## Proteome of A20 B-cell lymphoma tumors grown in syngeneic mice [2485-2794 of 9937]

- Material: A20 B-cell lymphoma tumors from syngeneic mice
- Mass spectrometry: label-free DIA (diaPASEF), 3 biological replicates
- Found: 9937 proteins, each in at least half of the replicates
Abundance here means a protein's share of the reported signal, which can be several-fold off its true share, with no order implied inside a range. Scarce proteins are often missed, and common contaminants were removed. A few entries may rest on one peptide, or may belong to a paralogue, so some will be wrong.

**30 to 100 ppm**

| gene | protein id |
| --- | --- |
| Abcc1 | O35379 |
| Abi1 | Q8CBW3 |
| Abitram | Q80ZQ9 |
| Abracl | Q4KML4 |
| Abt1 | Q9QYL7 |
| Acadsb | Q9DBL1 |
| Adk | P55264 |
| Agpat1 | O35083 |
| Agpat4 | Q8K4X7 |
| Akap8l | Q9R0L7 |
| Anapc4 | Q91W96 |
| Ank1 | Q02357 |
| Ap1s1 | P61967 |
| Ap3m1 | Q9JKC8 |
| Apeh | Q8R146 |
| Appl1 | Q8K3H0 |
| Arhgap30 | Q640N3 |
| Arid1a | A2BH40 |
| Ash2l | Q91X20 |
| Asl | Q91YI0 |
| Asph | Q8BSY0 |
| Atl2 | Q6PA06 |
| Atp6v0a1 | Q9Z1G4 |
| Atp6v1d | P57746 |
| Atp8a1 | P70704 |
| Atpaf2 | Q91YY4 |
| Babam1 | Q3UI43 |
| Bles03 | Q8VD62 |
| Brox | Q8K2Q7 |
| Btf3 | Q64152 |
| Cab39 | Q06138 |
| Cabs1 | Q8C633 |
| Camk2b | P28652 |
| Card9 | A2AIV8 |
| Cbx1 | P83917 |
| Cc2d1b | Q8BRN9 |
| Ccdc127 | Q3TC33 |
| Cdc123 | Q8CII2 |
| Cdc34 | Q8CFI2 |
| Cdc42bpg | Q80UW5 |
| Cdkn2aip | Q8BI72 |
| Ces1c | P23953 |
| Cfap20 | Q8BTU1 |
| Cfdp1 | O88271 |
| Chchd2 | Q9D1L0 |
| Cherp | Q8CGZ0 |
| Ckap4 | Q8BMK4 |
| Clptm1l | Q8BXA5 |
| Clu | Q06890 |
| Cluh | Q5SW19 |
| Cmc2 | Q8K199 |
| Col1a2 | Q01149 |
| Col4a2 | P08122 |
| Cops7b | Q8BV13 |
| Cops8 | Q8VBV7 |
| Coq4 | Q8BGB8 |
| Cp | Q61147 |
| Cpsf4 | Q8BQZ5 |
| Cpt1a | P97742 |
| Csnk1a1 | Q8BK63 |
| Cstf1 | Q99LC2 |
| Ctsa | P16675 |
| Ctsh | P49935 |
| Cul1 | Q9WTX6 |
| Cul4b | A2A432 |
| Dab2ip | Q3UHC7 |
| Dbr1 | Q923B1 |
| Dcaf7 | P61963 |
| Dcun1d1 | Q9QZ73 |
| Dcun1d4 | Q8CCA0 |
| Ddx50 | Q99MJ9 |
| Derl2 | Q8BNI4 |
| Dffa | O54786 |
| Dhrs4 | Q99LB2 |
| Dhx36 | Q8VHK9 |
| Dis3l2 | Q8CI75 |
| Dnah3 | Q8BW94 |
| Dync1li1 | Q8R1Q8 |
| Eif2b1 | Q99LC8 |
| Eif2d | Q61211 |
| Eif4g3 | Q80XI3 |
| Elac2 | Q80Y81 |
| Elp2 | Q91WG4 |
| Eml2 | Q7TNG5 |
| Enpp1 | P06802 |
| Enpp4 | Q8BTJ4 |
| Eps15l1 | Q60902 |
| Erbb2 | P70424 |
| Ergic3 | Q9CQE7 |
| Eya3 | P97480 |
| Ezh2 | Q61188 |
| Fto | Q8BGW1 |
| Fv4 | P11370 |
| Fzr1 | Q9R1K5 |
| Gabpa | Q00422 |
| Gapvd1 | Q6PAR5 |
| Gba1 | P17439 |
| Gbp3 | Q61107 |
| Gclm | O09172 |
| Gda | Q9R111 |
| Ggct | Q9D7X8 |
| Gk | Q64516 |
| Glb1 | P23780 |
| Gle1 | Q8R322 |
| Gmpr2 | Q99L27 |
| Gng10 | Q9CXP8 |
| Gnpda1 | O88958 |
| Golga7 | Q91W53 |
| Gopc | Q8BH60 |
| Gphn | Q8BUV3 |
| Gpt2 | Q8BGT5 |
| Grin3b | Q91ZU9 |
| Gstm1 | P10649 |
| Gtf3c1 | Q8K284 |
| Guk1 | Q64520 |
| Hacd2 | Q9D3B1 |
| Hectd1 | Q69ZR2 |
| Herc4 | Q6PAV2 |
| Hk1 | P17710 |
| Hsd17b11 | Q9EQ06 |
| Igbp1 | Q61249 |
| Ints1 | Q6P4S8 |
| Ints10 | Q8K2A7 |
| Ipo9 | Q91YE6 |
| Itih2 | Q61703 |
| Jak1 | P52332 |
| Kctd12 | Q6WVG3 |
| Klc4 | Q9DBS5 |
| Lemd3 | Q9WU40 |
| Lpxn | Q99N69 |
| Lrpap1 | P55302 |
| Lrrc57 | Q9D1G5 |
| LRWD1 | Q8BUI3 |
| Lum | P51885 |
| Mad1l1 | Q9WTX8 |
| Man1b1 | A2AJ15 |
| Man2b1 | O09159 |
| Map4 | P27546 |
| Mavs | Q8VCF0 |
| Mbd3 | Q9Z2D8 |
| Mcmbp | Q8R3C0 |
| Mcts1 | Q9DB27 |
| Mettl1 | Q9Z120 |
| Mgat2 | Q921V5 |
| Mgll | O35678 |
| Mia3 | Q8BI84 |
| Mpp1 | P70290 |
| Mrpl1 | Q99N96 |
| Mrpl16 | Q99N93 |
| Mrpl20 | Q9CQL4 |
| Mrpl44 | Q9CY73 |
| Mrps16 | Q9CPX7 |
| Mrps2 | Q924T2 |
| Mrps24 | Q9CQV5 |
| Mrps30 | Q9D0G0 |
| Mrps31 | Q61733 |
| Mtch1 | Q791T5 |
| Myo18a | Q9JMH9 |
| Naa25 | Q8BWZ3 |
| Naa35 | Q6PHQ8 |
| Naaa | Q9D7V9 |
| Ndrg3 | Q9QYF9 |
| Ndufa5 | Q9CPP6 |
| Ndufs6 | P52503 |
| Necap2 | Q9D1J1 |
| Nelfb | Q8C4Y3 |
| Nfyb | P63139 |
| Nipbl | Q6KCD5 |
| Nmd3 | Q99L48 |
| Nme3 | Q9WV85 |
| Nmi | O35309 |
| Nmt1 | O70310 |
| Nob1 | Q8BW10 |
| Nol9 | Q3TZX8 |
| Nop9 | Q8BMC4 |
| Nosip | Q9D6T0 |
| Nutf2 | P61971 |
| Oga | Q9EQQ9 |
| Orc3 | Q9JK30 |
| Orc5 | Q9WUV0 |
| Ormdl2 | Q9CQZ0 |
| Ostf1 | Q62422 |
| Otulin | Q3UCV8 |
| P2rx4 | Q9JJX6 |
| Paip1 | Q8VE62 |
| Pak1 | O88643 |
| Papola | Q61183 |
| Patz1 | Q5NBY9 |
| Pbk | Q9JJ78 |
| Pcid2 | Q8BFV2 |
| Pcyox1l | Q8C7K6 |
| Pde9a | O70628 |
| Pdxdc1 | Q99K01 |
| Pef1 | Q8BFY6 |
| Pelo | Q80X73 |
| Pex11b | Q9Z210 |
| Pfkm | P47857 |
| Phax | Q9JJT9 |
| Pigt | Q8BXQ2 |
| Plaat3 | Q8R3U1 |
| Pld3 | O35405 |
| Plekha2 | Q9ERS5 |
| Plk1 | Q07832 |
| Pogz | Q8BZH4 |
| Polr1b | P70700 |
| Pon3 | Q62087 |
| Ppa2 | Q91VM9 |
| Ppig | A2AR02 |
| Ppp1r8 | Q8R3G1 |
| Ppp2r1b | Q7TNP2 |
| Ppp2r5a | Q6PD03 |
| Ppp6r1 | Q7TSI3 |
| Ppt1 | O88531 |
| Prg2 | Q61878 |
| Prim2 | P33610 |
| Prkag1 | O54950 |
| Prp4k | Q61136 |
| Prpsap1 | Q9D0M1 |
| Prxl2a | Q9CYH2 |
| Ptp4a2 | O70274 |
| Ptpn11 | P35235 |
| Ptpra | P18052 |
| Rabep2 | Q91WG2 |
| Rasal1 | Q9Z268 |
| Rbbp5 | Q8BX09 |
| Rela | Q04207 |
| Rexo2 | Q9D8S4 |
| Rhoq | Q8R527 |
| Ring1 | O35730 |
| Riox2 | Q8CD15 |
| Rmdn1 | Q9DCV4 |
| Rnf114 | Q9ET26 |
| Rnf20 | Q5DTM8 |
| Rnf213 | E9Q555 |
| Rpap3 | Q9D706 |
| Rpp25l | Q99JH1 |
| Rps19bp1 | Q8C6B9 |
| Rrp15 | Q9CYX7 |
| Rrp1b | Q91YK2 |
| Rrp8 | Q9DB85 |
| Rsl24d1 | Q99L28 |
| RtcA | Q9D7H3 |
| Rtf1 | A2AQ19 |
| Sars2 | Q9JJL8 |
| Septin2 | P42208 |
| Sfxn2 | Q925N2 |
| Sh3glb1 | Q9JK48 |
| Shcbp1 | Q9Z179 |
| Slc12a6 | Q924N4 |
| Slc4a7 | Q8BTY2 |
| Smc6 | Q924W5 |
| Snap23 | O09044 |
| Snx27 | Q3UHD6 |
| Spg21 | Q9CQC8 |
| Spout1 | Q3UHX9 |
| Sppl2a | Q9JJF9 |
| Spryd4 | Q91WK1 |
| Spta1 | P08032 |
| Sptlc2 | P97363 |
| Ssna1 | Q9JJ94 |
| Stag1 | Q9D3E6 |
| Stk26 | Q99JT2 |
| Strip1 | Q8C079 |
| Strn | O55106 |
| Sts | P50427 |
| Stub1 | Q9WUD1 |
| Stx4 | P70452 |
| Tacc1 | Q6Y685 |
| Tagln | P37804 |
| Tamm41 | Q3TUH1 |
| Tbcd | Q8BYA0 |
| Tbl1x | Q9QXE7 |
| Tfip11 | Q9ERA6 |
| Them6 | Q80ZW2 |
| Thoc3 | Q8VE80 |
| Tktl1 | Q99MX0 |
| Tm9sf1 | Q9DBU0 |
| Toe1 | Q9D2E2 |
| Tor1a | Q9ER39 |
| Trim25 | Q61510 |
| Tubb1 | A2AQ07 |
| Tubb4a | Q9D6F9 |
| Txlna | Q6PAM1 |
| Txndc9 | Q9CQ79 |
| Txnl4a | P83877 |
| Tyms | P07607 |
| Ubac1 | Q8VDI7 |
| Ubqln4 | Q99NB8 |
| Ubr4 | A2AN08 |
| Ufm1 | P61961 |
| Ugp2 | Q91ZJ5 |
| Uhrf2 | Q7TMI3 |
| Unc45a | Q99KD5 |
| Usp10 | P52479 |
| Utp14b | Q6EJB6 |
| Vcl | Q64727 |
| Vhl | P40338 |
| Vps11 | Q91W86 |
| Wapl | Q65Z40 |
| Wdr82 | Q8BFQ4 |
| Wrnip1 | Q91XU0 |
| Xpnpep3 | B7ZMP1 |
| Xpo4 | Q9ESJ0 |
| Xpo5 | Q924C1 |
| Yipf3 | Q3UDR8 |
| Yipf5 | Q9EQQ2 |
| Zbtb20 | Q8K0L9 |
| Zbtb8os | Q505B7 |
| Zdhhc13 | Q9CWU2 |
| Zw10 | O54692 |